**Neurospora crassa acetyl-CoA C-acyltransferase (NCU04796)**

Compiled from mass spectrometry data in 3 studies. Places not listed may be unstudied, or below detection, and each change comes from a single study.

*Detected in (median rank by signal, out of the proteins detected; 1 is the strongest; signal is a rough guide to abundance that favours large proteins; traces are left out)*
• conidia [rank 130 of 3600 (1 study)]
• mycelium [rank 260 of 3600 (1 study)]
• cultured cells [rank 870 of 3200 (2 studies, 580 to 1200)]